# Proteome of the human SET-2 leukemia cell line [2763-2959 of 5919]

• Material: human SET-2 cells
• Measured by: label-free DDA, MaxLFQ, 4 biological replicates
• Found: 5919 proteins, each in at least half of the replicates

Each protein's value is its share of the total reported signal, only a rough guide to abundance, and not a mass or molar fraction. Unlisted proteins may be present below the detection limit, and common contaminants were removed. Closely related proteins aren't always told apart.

rank	symbol	accession	name	share (ppm)	seen_in
2763	SYNGR2	O43760	Synaptogyrin-2	38	4/4
2764	DENND10/DENND10P1	Q8TCE6	DENN domain-containing protein 10	38	4/4
2765	WDR74	Q6RFH5	WD repeat-containing protein 74	38	4/4
2766	DENR	O43583	Density-regulated protein	38	4/4
2767	RRS1	Q15050	Ribosome biogenesis regulatory protein homolog	37	4/4
2768	COL18A1	P39060	Collagen alpha-1(XVIII) chain	37	4/4
2769	ABHD16A	O95870	Phosphatidylserine lipase ABHD16A	37	4/4
2770	GOSR2	O14653	Golgi SNAP receptor complex member 2	37	4/4
2771	ARPP19	P56211	cAMP-regulated phosphoprotein 19	37	4/4
2772	RHOT1	Q8IXI2	Mitochondrial Rho GTPase 1	37	4/4
2773	DTD1	Q8TEA8	D-aminoacyl-tRNA deacylase 1	37	4/4
2774	EHMT1	Q9H9B1	Histone-lysine N-methyltransferase EHMT1	37	4/4
2775	APPL1	Q9UKG1	DCC-interacting protein 13-alpha	37	4/4
2776	ERCC2	P18074	General transcription and DNA repair factor IIH helicase subunit XPD	37	4/4
2777	MON2	Q7Z3U7	Protein MON2 homolog	37	4/4
2778	STON2	Q8WXE9	Stonin-2	37	4/4
2779	PIN4	Q9Y237	Peptidyl-prolyl cis-trans isomerase NIMA-interacting 4	37	4/4
2780	SCARB1	Q8WTV0	Scavenger receptor class B member 1	37	4/4
2781	GTF2F1	P35269	General transcription factor IIF subunit 1	37	4/4
2782	TRIP11	Q15643	Thyroid receptor-interacting protein 11	37	4/4
2783	RAB34	Q9BZG1	Ras-related protein Rab-34	37	4/4
2784	VAC14	Q08AM6	Protein VAC14 homolog	37	4/4
2785	PIH1D1	Q9NWS0	PIH1 domain-containing protein 1	37	4/4
2786	NOP16	Q9Y3C1	Nucleolar protein 16	37	4/4
2787	MLLT11	Q13015	Protein AF1q	37	4/4
2788	TRMT5	Q32P41	tRNA (guanine(37)-N(1))-methyltransferase	37	4/4
2789	GLYR1	Q49A26	Cytokine-like nuclear factor N-PAC	37	4/4
2790	PRMT3	O60678	Protein arginine N-methyltransferase 3	37	4/4
2791	RMC1	Q96DM3	Regulator of MON1-CCZ1 complex	37	3/4
2792	SDF4	Q9BRK5	45 kDa calcium-binding protein	37	4/4
2793	LNPEP	Q9UIQ6	Leucyl-cystinyl aminopeptidase	37	4/4
2794	VIPAS39	Q9H9C1	Spermatogenesis-defective protein 39 homolog	37	4/4
2795	UBE2E2	Q96LR5	Ubiquitin-conjugating enzyme E2 E2	37	4/4
2796	UCK2	Q9BZX2	Uridine-cytidine kinase 2	37	4/4
2797	RER1	O15258	Protein RER1	37	4/4
2798	CIAO2B	Q9Y3D0	Cytosolic iron-sulfur assembly component 2B	37	4/4
2799	CD34	P28906	Hematopoietic progenitor cell antigen CD34	37	4/4
2800	MRPL58	Q14197	Large ribosomal subunit protein mL62	37	4/4
2801	ASAP1	Q9ULH1	Arf-GAP with SH3 domain, ANK repeat and PH domain-containing protein 1	37	4/4
2802	IMPDH1	P20839	Inosine-5'-monophosphate dehydrogenase 1	37	4/4
2803	VPS33B	Q9H267	Vacuolar protein sorting-associated protein 33B	37	4/4
2804	DYNC2H1	Q8NCM8	Cytoplasmic dynein 2 heavy chain 1	36	4/4
2805	SELENOF	O60613	Selenoprotein F	36	4/4
2806	SLFN11	Q7Z7L1	Schlafen family member 11	36	4/4
2807	PSME3IP1	Q9GZU8	PSME3-interacting protein	36	4/4
2808	EMG1	Q92979	Ribosomal RNA small subunit methyltransferase NEP1	36	4/4
2809	MECP2	P51608	Methyl-CpG-binding protein 2	36	4/4
2810	METTL3	Q86U44	N(6)-adenosine-methyltransferase catalytic subunit METTL3	36	4/4
2811	GLMN	Q92990	Glomulin	36	4/4
2812	GTF2B	Q00403	Transcription initiation factor IIB	36	4/4
2813	NDUFAF1	Q9Y375	Complex I intermediate-associated protein 30, mitochondrial	36	4/4
2814	ANKRD17	O75179	Ankyrin repeat domain-containing protein 17	36	4/4
2815	DPF2	Q92785	Zinc finger protein ubi-d4	36	4/4
2816	SMYD5	Q6GMV2	Protein-lysine N-trimethyltransferase SMYD5	36	4/4
2817	CTDP1	Q9Y5B0	RNA polymerase II subunit A C-terminal domain phosphatase	36	4/4
2818	NMD3	Q96D46	60S ribosomal export protein NMD3	36	4/4
2819	GMPR2	Q9P2T1	GMP reductase 2	36	4/4
2820	NDUFB11	Q9NX14	NADH dehydrogenase [ubiquinone] 1 beta subcomplex subunit 11, mitochondrial	36	4/4
2821	WIZ	O95785	Protein Wiz	36	4/4
2822	ARIH1	Q9Y4X5	E3 ubiquitin-protein ligase ARIH1	36	4/4
2823	UBE2Z	Q9H832	Ubiquitin-conjugating enzyme E2 Z	36	4/4
2824	MAP1A	P78559	Microtubule-associated protein 1A	36	4/4
2825	RTF2	Q9BY42	Replication termination factor 2	36	4/4
2826	ANKLE2	Q86XL3	Ankyrin repeat and LEM domain-containing protein 2	36	4/4
2827	PBK	Q96KB5	Lymphokine-activated killer T-cell-originated protein kinase	36	4/4
2828	ABCB7	O75027	Iron-sulfur clusters transporter ABCB7, mitochondrial	36	4/4
2829	NDUFA6	P56556	NADH dehydrogenase [ubiquinone] 1 alpha subcomplex subunit 6	36	4/4
2830	SPCS1	Q9Y6A9	Signal peptidase complex subunit 1	36	4/4
2831	TCF12	Q99081	Transcription factor 12	36	4/4
2832	DIMT1	Q9UNQ2	Dimethyladenosine transferase	36	4/4
2833	CLPTM1L	Q96KA5	Lipid scramblase CLPTM1L	36	4/4
2834	HTRA2	O43464	Serine protease HTRA2, mitochondrial	36	4/4
2835	MSI2	Q96DH6	RNA-binding protein Musashi homolog 2	36	4/4
2836	AAMDC	Q9H7C9	Mth938 domain-containing protein	36	4/4
2837	DPP7	Q9UHL4	Dipeptidyl peptidase 2	36	4/4
2838	FAM136A	Q96C01	Protein FAM136A	36	4/4
2839	POLR1G	O15446	DNA-directed RNA polymerase I subunit RPA34	36	4/4
2840	TIA1	P31483	Cytotoxic granule associated RNA binding protein TIA1	36	4/4
2841	DBT	P11182	Lipoamide acyltransferase component of branched-chain alpha-keto acid dehydrogenase complex, mitochondrial	36	4/4
2842	UBR1	Q8IWV7	E3 ubiquitin-protein ligase UBR1	36	4/4
2843	ANKFY1	Q9P2R3	Rabankyrin-5	36	4/4
2844	GMPPB	Q9Y5P6	Mannose-1-phosphate guanylyltransferase catalytic subunit beta	36	4/4
2845	MACROD1	Q9BQ69	ADP-ribose glycohydrolase MACROD1	35	4/4
2846	EFL1	Q7Z2Z2	Elongation factor-like GTPase 1	35	4/4
2847	YTHDF1	Q9BYJ9	YTH domain-containing family protein 1	35	4/4
2848	CTSA	P10619	Lysosomal protective protein	35	4/4
2849	IGF2BP2	Q9Y6M1	Insulin-like growth factor 2 mRNA-binding protein 2	35	4/4
2850	NECTIN2	Q92692	Nectin-2	35	4/4
2851	DDRGK1	Q96HY6	DDRGK domain-containing protein 1	35	4/4
2852	NGLY1	Q96IV0	Peptide-N(4)-(N-acetyl-beta-glucosaminyl)asparagine amidase	35	4/4
2853	AGPAT5	Q9NUQ2	1-acyl-sn-glycerol-3-phosphate acyltransferase epsilon	35	4/4
2854	PITHD1	Q9GZP4	PITH domain-containing protein 1	35	4/4
2855	PPP2R1B	P30154	Serine/threonine-protein phosphatase 2A 65 kDa regulatory subunit A beta isoform	35	4/4
2856	INTS5	Q6P9B9	Integrator complex subunit 5	35	4/4
2857	GNPNAT1	Q96EK6	Glucosamine 6-phosphate N-acetyltransferase	35	4/4
2858	FBXO7	Q9Y3I1	F-box only protein 7	35	4/4
2859	FAF2	Q96CS3	FAS-associated factor 2	35	4/4
2860	GMDS	O60547	GDP-mannose 4,6 dehydratase	35	4/4
2861	SULT1A1/SULT1A2	P50225	Sulfotransferase 1A1	35	4/4
2862	VPS45	Q9NRW7	Vacuolar protein sorting-associated protein 45	35	4/4
2863	Mgu	P10746	Uroporphyrinogen-III synthase	35	4/4
2864	IRAG2	Q12912	Inositol 1,4,5-triphosphate receptor associated 2	35	4/4
2865	SNAPIN	O95295	SNARE-associated protein Snapin	35	4/4
2866	CREBBP	Q92793	CREB-binding protein	35	4/4
2867	ARID1B	Q8NFD5	AT-rich interactive domain-containing protein 1B	35	4/4
2868	STRN3	Q13033	Striatin-3	35	4/4
2869	PRKAG1	P54619	5'-AMP-activated protein kinase subunit gamma-1	35	4/4
2870	RABGAP1	Q9Y3P9	Rab GTPase-activating protein 1	35	4/4
2871	ERC1	Q8IUD2	ELKS/Rab6-interacting/CAST family member 1	35	4/4
2872	NUDT1	P36639	Oxidized purine nucleoside triphosphate hydrolase	35	4/4
2873	CHD3	Q12873	Chromodomain-helicase-DNA-binding protein 3	35	4/4
2874	SRGAP2	O75044	SLIT-ROBO Rho GTPase-activating protein 2	35	4/4
2875	ATPAF1	Q5TC12	ATP synthase mitochondrial F1 complex assembly factor 1	34	4/4
2876	NUBP1	P53384	Cytosolic Fe-S cluster assembly factor NUBP1	34	4/4
2877	TELO2	Q9Y4R8	Telomere length regulation protein TEL2 homolog	34	4/4
2878	GALNT7	Q86SF2	N-acetylgalactosaminyltransferase 7	34	4/4
2879	NGDN	Q8NEJ9	Neuroguidin	34	4/4
2880	NADK2	Q4G0N4	NAD kinase 2, mitochondrial	34	4/4
2881	CENPC	Q03188	Centromere protein C	34	4/4
2882	OARD1	Q9Y530	ADP-ribose glycohydrolase OARD1	34	4/4
2883	POLR1E	Q9GZS1	DNA-directed RNA polymerase I subunit RPA49	34	4/4
2884	SAP30BP	Q9UHR5	SAP30-binding protein	34	4/4
2885	XRN1	Q8IZH2	5'-3' exoribonuclease 1	34	4/4
2886	DNAJC6	O75061	Auxilin	34	4/4
2887	CRYZL1	O95825	Quinone oxidoreductase-like protein 1	34	4/4
2888	LSM2	Q9Y333	U6 snRNA-associated Sm-like protein LSm2	34	4/4
2889	CCDC93	Q567U6	Coiled-coil domain-containing protein 93	34	4/4
2890	ALG5	Q9Y673	Dolichyl-phosphate beta-glucosyltransferase	34	4/4
2891	IKBKG	Q9Y6K9	NF-kappa-B essential modulator	34	4/4
2892	BMP2K	Q9NSY1	BMP-2-inducible protein kinase	34	4/4
2893	C19orf53	Q9UNZ5	Leydig cell tumor 10 kDa protein homolog	34	4/4
2894	CTNNB1	P35222	Catenin beta-1	34	4/4
2895	DLG1	Q12959	Disks large homolog 1	34	4/4
2896	TUT1	Q9H6E5	Speckle targeted PIP5K1A-regulated poly(A) polymerase	34	4/4
2897	PPWD1	Q96BP3	Peptidylprolyl isomerase domain and WD repeat-containing protein 1	34	4/4
2898	WDR46	O15213	WD repeat-containing protein 46	34	4/4
2899	ELF1	P32519	ETS-related transcription factor Elf-1	34	4/4
2900	ERLIN1	O75477	Erlin-1	34	4/4
2901	ACAP2	Q15057	Arf-GAP with coiled-coil, ANK repeat and PH domain-containing protein 2	34	4/4
2902	SPTLC2	O15270	Serine palmitoyltransferase 2	34	4/4
2903	BRK1	Q8WUW1	Protein BRICK1	34	4/4
2904	ISCU	Q9H1K1	Iron-sulfur cluster assembly enzyme ISCU	34	4/4
2905	UAP1L1	Q3KQV9	UDP-N-acetylhexosamine pyrophosphorylase-like protein 1	34	4/4
2906	ORC2	Q13416	Origin recognition complex subunit 2	34	4/4
2907	PLAA	Q9Y263	Phospholipase A-2-activating protein	34	3/4
2908	MVD	P53602	Diphosphomevalonate decarboxylase	34	4/4
2909	CHMP7	Q8WUX9	Charged multivesicular body protein 7	33	4/4
2910	CRYM	Q14894	Ketimine reductase mu-crystallin	33	4/4
2911	PDPR	Q8NCN5	Pyruvate dehydrogenase phosphatase regulatory subunit, mitochondrial	33	4/4
2912	TACO1	Q9BSH4	Translational activator of cytochrome c oxidase 1	33	4/4
2913	MLH1	P40692	DNA mismatch repair protein Mlh1	33	4/4
2914	GYG1	P46976	Glycogenin-1	33	4/4
2915	EXOSC3	Q9NQT5	Exosome complex component RRP40	33	4/4
2916	MRPL11	Q9Y3B7	Large ribosomal subunit protein uL11m	33	4/4
2917	SHOC2	Q9UQ13	Leucine-rich repeat protein SHOC-2	33	4/4
2918	UBE2T	Q9NPD8	Ubiquitin-conjugating enzyme E2 T	33	4/4
2919	TIMM8B	Q9Y5J9	Mitochondrial import inner membrane translocase subunit Tim8 B	33	4/4
2920	TOM1	O60784	Target of Myb1 membrane trafficking protein	33	4/4
2921	SRP19	P09132	Signal recognition particle 19 kDa protein	33	4/4
2922	ZNF143	P52747	Zinc finger protein 143	33	4/4
2923	RRP9	O43818	U3 small nucleolar RNA-interacting protein 2	33	4/4
2924	RNF123	Q5XPI4	E3 ubiquitin-protein ligase RNF123	33	4/4
2925	RABGGTA	Q92696	Geranylgeranyl transferase type-2 subunit alpha	33	4/4
2926	FADD	Q13158	FAS-associated death domain protein	33	4/4
2927	BRD2	P25440	Bromodomain-containing protein 2	33	4/4
2928	TM9SF4	Q92544	Transmembrane 9 superfamily member 4	33	4/4
2929	MCU	Q8NE86	Calcium uniporter protein, mitochondrial	33	4/4
2930	IFIT5	Q13325	Interferon-induced protein with tetratricopeptide repeats 5	33	3/4
2931	LUZP1	Q86V48	Leucine zipper protein 1	33	4/4
2932	WAC	Q9BTA9	WW domain-containing adapter protein with coiled-coil	33	4/4
2933	NPM3	O75607	Nucleoplasmin-3	33	4/4
2934	ACSS1	Q9NUB1	Acetyl-coenzyme A synthetase 2-like, mitochondrial	33	4/4
2935	PLBD2	Q8NHP8	Putative phospholipase B-like 2	33	4/4
2936	PLK1	P53350	Serine/threonine-protein kinase PLK1	33	4/4
2937	ENPP3	O14638	Ectonucleotide pyrophosphatase/phosphodiesterase family member 3	33	4/4
2938	TIMM8A	O60220	Mitochondrial import inner membrane translocase subunit Tim8 A	33	4/4
2939	CNOT10	Q9H9A5	CCR4-NOT transcription complex subunit 10	33	4/4
2940	SSBP3	Q9BWW4	Single-stranded DNA-binding protein 3	33	4/4
2941	PPIL3	Q9H2H8	Peptidyl-prolyl cis-trans isomerase-like 3	33	4/4
2942	PCID2	Q5JVF3	PCI domain-containing protein 2	33	4/4
2943	CHD8	Q9HCK8	Chromodomain-helicase-DNA-binding protein 8	33	4/4
2944	PLGRKT	Q9HBL7	Plasminogen receptor (KT)	33	4/4
2945	PRKACA	P17612	cAMP-dependent protein kinase catalytic subunit alpha	33	4/4
2946	DNAJC1	Q96KC8	DnaJ homolog subfamily C member 1	33	4/4
2947	RRAGC	Q9HB90	Ras-related GTP-binding protein C	33	4/4
2948	PEF1	Q9UBV8	Peflin	33	4/4
2949	OS9	Q13438	Protein OS-9	33	4/4
2950	GGA3	Q9NZ52	ADP-ribosylation factor-binding protein GGA3	33	4/4
2951	HAX1	O00165	HCLS1-associated protein X-1	33	4/4
2952	PUM2	Q8TB72	Pumilio homolog 2	33	4/4
2953	NDRG3	Q9UGV2	Protein NDRG3	33	4/4
2954	EXOSC9	Q06265	Exosome complex component RRP45	33	4/4
2955	GRB10	Q13322	Growth factor receptor-bound protein 10	33	4/4
2956	ELOVL1	Q9BW60	Very long chain fatty acid elongase 1	32	4/4
2957	PLOD3	O60568	Multifunctional procollagen lysine hydroxylase and glycosyltransferase LH3	32	4/4
2958	PREB	Q9HCU5	Guanine nucleotide-exchange factor SEC12	32	4/4
2959	RHEB	Q15382	GTP-binding protein Rheb	32	4/4